SUN1 SUN domain-containing protein, Gallus gallus

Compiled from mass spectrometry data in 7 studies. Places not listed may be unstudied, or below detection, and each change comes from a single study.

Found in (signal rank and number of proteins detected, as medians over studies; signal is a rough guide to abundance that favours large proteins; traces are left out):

- bursa of Fabricius (Gallus gallus with Reticuloendotheliosis virus)  no. 1900 of 5600 (1 study)
- embryonic fibroblasts  no. 1500 of 2300 (1 study)
- chondrogenic micromass culture  no. 2600 of 5900 (1 study)
- midbrain  no. 3600 of 5800 (1 study)
- liver  no. 3500 of 5300 (1 study)
- brain  no. 4400 of 6300 (1 study)

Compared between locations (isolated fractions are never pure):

- migrasomes (collagen) vs cell body — Gallus gallus embryo cells — 2.4-fold higher (n=3)
- migrasomes (trypsin) vs cell body — Gallus gallus embryo cells — 2.4-fold higher (n=2)